## wdr37 – WD repeat domain 37 in Danio rerio

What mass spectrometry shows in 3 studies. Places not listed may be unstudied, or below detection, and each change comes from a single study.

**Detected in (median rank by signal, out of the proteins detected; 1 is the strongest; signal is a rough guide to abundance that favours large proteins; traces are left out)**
ventricle; #2000 of 5000 (1 study)
atrium; #2100 of 5300 (1 study)
embryo; #4400 of 7700 (1 study)

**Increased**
zebrafish PAC2 embryonic cell line cultured cells; day 28 (late stationary phase) vs day 4 (early exponential phase): 2.1x (n=3)
zebrafish PAC2 embryonic cell line cultured cells; day 18 (early stationary phase) vs day 7 (mid-exponential phase): 1.8x (n=3)